# Mycobacterium tuberculosis Copper-exporting P-type ATPase (ctpA)

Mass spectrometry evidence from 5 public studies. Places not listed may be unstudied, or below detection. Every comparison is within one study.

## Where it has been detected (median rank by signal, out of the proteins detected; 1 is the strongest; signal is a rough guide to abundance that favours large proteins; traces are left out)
cultured cells	#1000 of 2300 (4 studies, 260 to 1800)

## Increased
Mycobacterium tuberculosis H37Ra cells grown in 7H9 medium with OADC; corramycin (0.125x MIC, 5 d) vs DMSO: 2-fold (n=4)

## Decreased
cell lysate of Mycobacterium tuberculosis clinical isolate S169 cultures; acid stress pH 4.5 vs pH 6.5: 1.5-fold (n=3)